Title: Rattus norvegicus Sh3gl1 (Endophilin-A2)

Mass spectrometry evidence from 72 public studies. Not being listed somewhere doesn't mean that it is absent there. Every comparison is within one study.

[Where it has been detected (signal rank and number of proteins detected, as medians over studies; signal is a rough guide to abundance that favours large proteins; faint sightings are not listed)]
Sertoli cells — #88 of 4400 (1 study)
spermatids — #270 of 4200 (1 study)
visual cortex — #300 of 1900 (1 study)
medial prefrontal cortex — #520 of 4500 (1 study)
spermatocytes — #620 of 4300 (1 study)
lung — #790 of 5100 (3 studies, 580 to 1100)
INS-1 832/13 cells — #720 of 3200 (1 study)
medial amygdala — #860 of 4500 (1 study)
hippocampus — #850 of 4200 (10 studies, middle half 820 to 1000)
cardiac fibroblasts — #700 of 2800 (1 study)
INS-1 cells — #950 of 5000 (1 study)
nucleus accumbens — #1000 of 5900 (2 studies, 630 to 1500)
spleen — #710 of 2600 (1 study)
frontal cortex — #1100 of 5800 (2 studies, 720 to 1500)
INS-1E cells — #1200 of 6300 (2 studies, 540 to 1800)
astrocytes — #920 of 3700 (1 study)
RCS cells — #910 of 3400 (1 study)
cerebral cortex — #1000 of 3900 (1 study)
bone marrow mesenchymal stromal cells — #1400 of 7300 (1 study)
cortical neurons — #1000 of 3300 (2 studies, 700 to 1300)
brain — #1000 of 3200 (9 studies, middle half 820 to 1400)
neocortex — #1100 of 3300 (1 study)
cerebellum molecular layer — #1300 of 5100 (1 study)
PC12 cells — #1100 of 3600 (3 studies, 120 to 1600)
cardiomyocytes — #1200 of 4000 (3 studies, 1200 to 1300)
testis — #1200 of 3000 (4 studies, 880 to 2100)
neurointermediate lobe of pituitary — #1800 of 7400 (2 studies, 1400 to 2300)
cardiomyocyte-neuron co-culture — #1100 of 2500 (1 study)
heart — #1800 of 6400 (3 studies, 1400 to 2700)
NR8383 cells — #1800 of 6000 (1 study)
heart primordium — #2000 of 7200 (1 study)
R28 cells — #1500 of 4200 (1 study)
cerebellar white matter — #1700 of 4900 (1 study)
spinal cord — #1900 of 6200 (3 studies, 150 to 4500)
spinal dorsal horn — #1000 of 1700 (1 study)
kidney — #1900 of 5100 (5 studies, 1300 to 3000)
primitive heart tube — #2300 of 7100 (1 study)
right atrium — #2100 of 5700 (1 study)
left atrium — #2100 of 5600 (1 study)
heart ventricle — #1400 of 2100 (1 study)
lateral septum — #1900 of 3800 (1 study)
right ventricle — #2300 of 5300 (1 study)
submandibular gland — #2200 of 4700 (1 study)
ovary — #1600 of 2300 (1 study)
left ventricle — #2400 of 5400 (1 study)
trigeminal ganglion — #2300 of 4800 (1 study)
atrial cardiomyocytes — #2300 of 4400 (1 study)
liver — #2400 of 4900 (2 studies, 1700 to 3200)
thymus — #2300 of 3800 (1 study)
oligodendrocyte precursor cells — #2200 of 3400 (1 study)
heart left ventricle — #2200 of 3300 (1 study)
skeletal muscle — #2400 of 3400 (1 study)
glomerulus — #3200 of 6200 (1 study)
cultured neuronal cells — #3700 of 6300 (1 study)
kidney tubules — #3700 of 5900 (1 study)

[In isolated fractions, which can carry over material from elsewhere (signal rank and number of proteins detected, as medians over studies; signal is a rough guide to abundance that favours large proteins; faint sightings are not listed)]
hippocampus, synaptoneurosomes — #670 of 3800 (1 study)
INS-1E cells, cytoplasm — #1000 of 6800 (1 study)
frontal cortex, synaptosomes — #1600 of 6700 (1 study)

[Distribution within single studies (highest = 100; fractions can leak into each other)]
brain 100, spleen 34, lung 31, testis 31, down to skeletal muscle 6
lung 100, testis 96, kidney 46, skeletal muscle 29
fractions of INS-1E cells: cytoplasm 100, whole 36, membranes 4, nucleus 4

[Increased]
Tbx18 transduction vs GFP transduction — neonatal rat ventricular myocytes in culture — 1.3× (n=5)

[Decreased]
angiotumoroid (tumor cells plus microvascular fragments) vs microvascular fragment spheroid — angiotumoroids of primary rat breast tumor cells co-cultured with adipose-derived microvascular fragments in low-attachment culture vs spheroids of rat adipose-derived microvascular fragments grown in low-attachment culture — 1.6× (n=4)

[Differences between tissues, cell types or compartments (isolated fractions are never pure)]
synaptic vesicle fraction vs synaptosome fraction — Rattus norvegicus brain — 34× lower (n=3)
cardiac fibroblasts vs cardiomyocytes — Rattus norvegicus — 1.9× higher (n=3)
cytoplasm vs total lysate — Rattus norvegicus INS-1E cells — 2× higher (n=3)
membrane fraction vs total lysate — Rattus norvegicus INS-1E cells — 10× lower (n=3)
nucleus vs total lysate — Rattus norvegicus INS-1E cells — 9× lower (n=3)
kidney vs lung — Rattus norvegicus — 2× lower (n=8, technical repeats)
liver vs brain — Rattus norvegicus — 16× lower (n=8, technical repeats)
lung vs kidney — Rattus norvegicus — 2× higher (n=4)
testis vs liver, both fresh frozen — Rattus norvegicus — 3× higher (n=4)
testis vs kidney — Rattus norvegicus — 2.1× higher (n=4)